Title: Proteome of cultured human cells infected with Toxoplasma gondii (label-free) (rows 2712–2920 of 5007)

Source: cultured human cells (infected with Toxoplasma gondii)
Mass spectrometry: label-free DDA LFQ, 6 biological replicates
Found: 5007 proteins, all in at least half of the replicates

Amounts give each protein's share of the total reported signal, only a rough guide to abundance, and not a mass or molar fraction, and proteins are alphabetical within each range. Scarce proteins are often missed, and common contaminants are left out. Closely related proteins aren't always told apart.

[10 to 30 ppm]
AAR2 (Protein AAR2 homolog); ABRAXAS2 (BRISC complex subunit Abraxas 2); ACO1 (Cytoplasmic aconitate hydratase); AP3M1 (AP-3 complex subunit mu-1); AP3S1 (AP-3 complex subunit sigma-1); APEH (Acylamino-acid-releasing enzyme); ARGLU1 (Arginine and glutamate-rich protein 1); ARL6IP4 (ADP-ribosylation factor-like protein 6-interacting protein 4); ATRX (Transcriptional regulator ATRX); AUP1 (Lipid droplet-regulating VLDL assembly factor AUP1); B2M (Beta-2-microglobulin).
BABAM1 (BRISC and BRCA1-A complex member 1); BAIAP2L1 (BAR/IMD domain-containing adapter protein 2-like 1); CCDC59 (Thyroid transcription factor 1-associated protein 26); CCDC85C (Coiled-coil domain-containing protein 85C); CDC20 (Cell division cycle protein 20 homolog); CDC27 (Cell division cycle protein 27 homolog); CDK2AP1 (Cyclin-dependent kinase 2-associated protein 1); CDK5RAP3 (CDK5 regulatory subunit-associated protein 3); CFDP1 (Craniofacial development protein 1); CHD8 (Chromodomain-helicase-DNA-binding protein 8); CISD2 (CDGSH iron-sulfur domain-containing protein 2).
CIZ1 (Cip1-interacting zinc finger protein); CLPTM1 (Putative lipid scramblase CLPTM1); CNOT3 (CCR4-NOT transcription complex subunit 3); COPG2 (Coatomer subunit gamma-2); COPS6 (COP9 signalosome complex subunit 6); COQ8A (Atypical kinase COQ8A, mitochondrial); CPVL (Probable serine carboxypeptidase CPVL); CREBBP (CREB-binding protein); CUL2 (Cullin-2); CUSTOS (Protein CUSTOS); CUX1 (Homeobox protein cut-like 1).
CWC22 (Pre-mRNA-splicing factor CWC22 homolog); DDX31 (ATP-dependent DNA helicase DDX31); DHX37 (Probable ATP-dependent RNA helicase DHX37); DHX8 (ATP-dependent RNA helicase DHX8); DNAJC3 (DnaJ homolog subfamily C member 3); DR1 (Protein Dr1); DUS3L (tRNA-dihydrouridine(47) synthase [NAD(P)(+)]-like); DVL2 (Segment polarity protein dishevelled homolog DVL-2); EIF1AD (Probable RNA-binding protein EIF1AD); ERCC6L (DNA excision repair protein ERCC-6-like); FAHD2A/FAHD2B (Oxaloacetate tautomerase FAHD2A, mitochondrial).
FAIM (Fas apoptotic inhibitory molecule 1); FECH (Ferrochelatase, mitochondrial); FLOT2 (Flotillin-2); GABARAPL2 (Gamma-aminobutyric acid receptor-associated protein-like 2); GBF1 (Golgi-specific brefeldin A-resistance guanine nucleotide exchange factor 1); GCFC2 (Intron Large complex component GCFC2); GLYR1 (Cytokine-like nuclear factor N-PAC); GOSR1 (Golgi SNAP receptor complex member 1); GPD2 (Glycerol-3-phosphate dehydrogenase, mitochondrial); GPT2 (Alanine aminotransferase 2); GRIPAP1 (GRIP1-associated protein 1).
GTF2B (Transcription initiation factor IIB); GTSE1 (G2 and S phase-expressed protein 1); HDDC3 (Guanosine-3',5'-bis(diphosphate) 3'-pyrophosphohydrolase MESH1); HIBADH (3-hydroxyisobutyrate dehydrogenase, mitochondrial); HSPA13 (Heat shock 70 kDa protein 13); IBA57 (Iron-sulfur cluster assembly factor IBA57, mitochondrial); IFT27 (Intraflagellar transport protein 27 homolog); IRAK1 (Interleukin-1 receptor-associated kinase 1); ISOC2 (Isochorismatase domain-containing protein 2); IVD (Isovaleryl-CoA dehydrogenase, mitochondrial); JMJD6 (Bifunctional arginine demethylase and lysyl-hydroxylase JMJD6).
KIFBP (KIF-binding protein); LAMP2 (Lysosome-associated membrane glycoprotein 2); LEO1 (RNA polymerase-associated protein LEO1); LIMD1 (LIM domain-containing protein 1); MACROD1 (ADP-ribose glycohydrolase MACROD1); MAN2B1 (Lysosomal alpha-mannosidase); MARK2 (Serine/threonine-protein kinase MARK2); MCL1 (Induced myeloid leukemia cell differentiation protein Mcl-1); MECP2 (Methyl-CpG-binding protein 2); MED15 (Mediator of RNA polymerase II transcription subunit 15); METTL2B (tRNA N(3)-cytidine methyltransferase METTL2B).
MNAT1 (CDK-activating kinase assembly factor MAT1); MRPL20 (Large ribosomal subunit protein bL20m); MRPL34 (Large ribosomal subunit protein bL34m); MRPL52 (Large ribosomal subunit protein mL52); MRPL54 (Large ribosomal subunit protein mL54); MTR (Methionine synthase); MTX1 (Metaxin-1); NAF1 (H/ACA ribonucleoprotein complex non-core subunit NAF1); NAPG (Gamma-soluble NSF attachment protein); NCDN (Neurochondrin); NCSTN (Nicastrin).
NDUFB4 (NADH dehydrogenase [ubiquinone] 1 beta subcomplex subunit 4); NDUFB8 (NADH dehydrogenase [ubiquinone] 1 beta subcomplex subunit 8, mitochondrial); NIPSNAP2 (Protein NipSnap homolog 2); NMD3 (60S ribosomal export protein NMD3); NOL12 (Nucleolar protein 12); NOM1 (Nucleolar MIF4G domain-containing protein 1); NUDT9 (ADP-ribose pyrophosphatase, mitochondrial); NUP58 (Nucleoporin p58/p45); OBI1 (ORC ubiquitin ligase 1); OGDH (2-oxoglutarate dehydrogenase complex component E1); ORC2 (Origin recognition complex subunit 2).
OSBPL9 (Oxysterol-binding protein-related protein 9); P3H1 (Prolyl 3-hydroxylase 1); PC (Pyruvate carboxylase, mitochondrial); PCF11 (Pre-mRNA cleavage complex 2 protein Pcf11); PDCD4 (Programmed cell death protein 4); PDCL3 (Phosducin-like protein 3); PDIA5 (Protein disulfide-isomerase A5); PHC2 (Polyhomeotic-like protein 2); PIH1D1 (PIH1 domain-containing protein 1); PINX1 (PIN2/TERF1-interacting telomerase inhibitor 1); PKN1 (Serine/threonine-protein kinase N1).
PLAA (Phospholipase A-2-activating protein); PLOD1 (Procollagen-lysine,2-oxoglutarate 5-dioxygenase 1); PLOD2 (Procollagen-lysine,2-oxoglutarate 5-dioxygenase 2); POFUT1 (GDP-fucose protein O-fucosyltransferase 1); POGLUT3 (Protein O-glucosyltransferase 3); POLD1 (DNA polymerase delta catalytic subunit); POLE4 (DNA polymerase epsilon subunit 4); POLR2F (DNA-directed RNA polymerases I, II, and III subunit RPABC2); POP7 (Ribonuclease P protein subunit p20); POR (NADPH--cytochrome P450 reductase); PPP2R5D (Serine/threonine-protein phosphatase 2A 56 kDa regulatory subunit delta isoform).
PRC1 (Protein regulator of cytokinesis 1); PREPL (Prolyl endopeptidase-like); PRIM1 (DNA primase small subunit); PRKCI (Protein kinase C iota type); PRMT3 (Protein arginine N-methyltransferase 3); PWP2 (Periodic tryptophan protein 2 homolog); PYGB (Glycogen phosphorylase, brain form); RAB21 (Ras-related protein Rab-21); RAB5A (Ras-related protein Rab-5A); RABGGTB (Geranylgeranyl transferase type-2 subunit beta); RCOR1 (REST corepressor 1).
RDH14 (Retinol dehydrogenase 14); RGS10 (Regulator of G-protein signaling 10); RHOT2 (Mitochondrial Rho GTPase 2); RNMT (mRNA cap guanine-N(7) methyltransferase); RPS19BP1 (Active regulator of SIRT1); SCCPDH (Saccharopine dehydrogenase-like oxidoreductase); SETD3 (Actin-histidine N-methyltransferase); SFXN4 (Sideroflexin-4); SMAD5 (Mothers against decapentaplegic homolog 5); SMC6 (Structural maintenance of chromosomes protein 6); SNAPIN (SNARE-associated protein Snapin).
SPTLC1 (Serine palmitoyltransferase 1); SRFBP1 (Serum response factor-binding protein 1); STAG2 (Cohesin subunit SA-2); STAM (Signal transducing adapter molecule 1); STAT1 (Signal transducer and activator of transcription 1-alpha/beta); STAU2 (Double-stranded RNA-binding protein Staufen homolog 2); STX7 (Syntaxin-7); TAB1 (TGF-beta-activated kinase 1 and MAP3K7-binding protein 1); TAF10 (Transcription initiation factor TFIID subunit 10); TCF25 (Ribosome quality control complex subunit TCF25); TDP2 (Tyrosyl-DNA phosphodiesterase 2).
TGGT1_200360 (Transmembrane protein) from Toxoplasma gondii; TGGT1_204340 (Transmembrane protein) from Toxoplasma gondii; TGGT1_205710 (Lysine--tRNA ligase) from Toxoplasma gondii; TGGT1_206610 (Dihydrolipoamide acetyltransferase component of pyruvate dehydrogenase complex) from Toxoplasma gondii; TGGT1_213030 (Clathrin light chain) from Toxoplasma gondii; TGGT1_214350 (Obg-like ATPase 1) from Toxoplasma gondii; TGGT1_215430 (Uncharacterized protein) from Toxoplasma gondii; TGGT1_215590 (Succinate dehydrogenase [ubiquinone] flavoprotein subunit, mitochondrial) from Toxoplasma gondii; TGGT1_223040 (Uncharacterized protein) from Toxoplasma gondii; TGGT1_223960 (Ubiquitin interaction motif family protein) from Toxoplasma gondii; TGGT1_226730 (aconitate hydratase) from Toxoplasma gondii.
TGGT1_227970 (Histone family DNA-binding protein) from Toxoplasma gondii; TGGT1_228170 (Inner membrane complex protein IMC2A) from Toxoplasma gondii; TGGT1_232280 (Immune mapped protein 2 N-terminal domain-containing protein) from Toxoplasma gondii; TGGT1_232660 (Hsp70 interacting protein HIP) from Toxoplasma gondii; TGGT1_233100 (Prohibitin) from Toxoplasma gondii; TGGT1_236210 (Putative peptidase M16 family potein) from Toxoplasma gondii; TGGT1_236950 (Uncharacterized protein) from Toxoplasma gondii; TGGT1_251680 (Putative histamine-releasing factor) from Toxoplasma gondii; TGGT1_256970 (H(+)-transporting two-sector ATPase) from Toxoplasma gondii; TGGT1_259550 (Dihydropteroate synthase) from Toxoplasma gondii; TGGT1_262720 (Eukaryotic translation initiation factor 4C) from Toxoplasma gondii.
TGGT1_263070 (non-specific serine/threonine protein kinase) from Toxoplasma gondii; TGGT1_269180 (MIF4G domain-containing protein) from Toxoplasma gondii; TGGT1_278530 (Putative multiprotein bridging factor type 1 family transcriptional co-activator) from Toxoplasma gondii; TGGT1_279420 (Tsp1 domain TSP12 (Precursor),related protein) from Toxoplasma gondii; TGGT1_282055 (protein-serine/threonine phosphatase) from Toxoplasma gondii; TGGT1_288500 (FAD Malate-dehydrogenase (MDH-FAD)) from Toxoplasma gondii; TGGT1_289380 (Transmembrane protein) from Toxoplasma gondii; TGGT1_289600 (Heat shock protein HSP29) from Toxoplasma gondii; TGGT1_289650 (phosphoenolpyruvate carboxykinase (ATP)) from Toxoplasma gondii; TGGT1_290200 (NAD/NADP octopine/nopaline dehydrogenase, alpha-helical domain-containing protein) from Toxoplasma gondii; TGGT1_299210 (CTP synthase) from Toxoplasma gondii.
TGGT1_310080 (AMP-binding enzyme domain-containing protein) from Toxoplasma gondii; TGGT1_312110 (Apicoplast-associated thioredoxin family protein Atrx1) from Toxoplasma gondii; TGGT1_313140 (isocitrate dehydrogenase (NADP(+))) from Toxoplasma gondii; TGGT1_313240 (RNA helicase) from Toxoplasma gondii; TMEM256 (Transmembrane protein 256); TMF1 (TATA element modulatory factor); TMX2 (Thioredoxin-related transmembrane protein 2); TP53BP1 (TP53-binding protein 1); TPP2 (Tripeptidyl-peptidase 2); TRIM24 (Transcription intermediary factor 1-alpha); TTC9C (Tetratricopeptide repeat protein 9C).
UBA6 (Ubiquitin-like modifier-activating enzyme 6); UBR7 (Putative E3 ubiquitin-protein ligase UBR7); UTRN (Utrophin); WARS2 (Tryptophan--tRNA ligase, mitochondrial); WDR33 (pre-mRNA 3' end processing protein WDR33); WDR44 (WD repeat-containing protein 44); WDR75 (WD repeat-containing protein 75); XAB2 (Pre-mRNA-splicing factor SYF1); XRCC1 (X-ray repair cross complementing 1); ZC3H13 (Zinc finger CCCH domain-containing protein 13); ZNF593 (Zinc finger protein 593).